## COL11A2 (Collagen alpha-2(XI) chain) in Bos taurus

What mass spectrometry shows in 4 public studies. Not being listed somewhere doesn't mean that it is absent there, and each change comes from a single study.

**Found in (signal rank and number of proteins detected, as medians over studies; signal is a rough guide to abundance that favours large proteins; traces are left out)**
- long bone  rank 40 of 90 (1 study)
- myoblasts  rank 1000 of 4800 (1 study)

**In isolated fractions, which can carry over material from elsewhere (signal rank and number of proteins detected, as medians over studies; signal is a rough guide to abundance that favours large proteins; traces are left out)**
- articular cartilage, culture medium  rank 11 of 470 (1 study)
- bone, guanidine HCl extract  rank 25 of 620 (1 study)
- bone, hydroxylamine extract of residue  rank 22 of 290 (1 study)
- bone, hydroxylamine extract  rank 28 of 410 (1 study)

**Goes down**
- culture medium of knee articular cartilage explants from 1-2-week-old calves; TNFα/IL-6/sIL-6R cytokines vs untreated: 2.6x (n=3)
- culture medium of knee articular cartilage explants from 1-2-week-old calves; dexamethasone vs untreated: 2.4x (n=3)
- culture medium of knee articular cartilage explants from 1-2-week-old calves; dexamethasone vs none, both after mechanical injury: 1.6x (n=3)